# DSCR3 – VPS26 endosomal protein sorting factor C in Gallus gallus

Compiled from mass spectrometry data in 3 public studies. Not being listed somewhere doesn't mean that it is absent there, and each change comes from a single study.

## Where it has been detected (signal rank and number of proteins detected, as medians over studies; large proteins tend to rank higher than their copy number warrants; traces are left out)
  brain	rank 3600 of 6300 (1 study)
  bursa of Fabricius (Gallus gallus with Reticuloendotheliosis virus)	rank 3400 of 5600 (1 study)

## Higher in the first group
  day 15 vs day 1 of chondrogenic culture [chondrogenic micromass cultures from chicken embryonic limb bud chondroprogenitor cells]: 2.2x (n=3)
  day 6 vs day 1 of chondrogenic culture [chondrogenic micromass cultures from chicken embryonic limb bud chondroprogenitor cells]: 2.1x (n=3)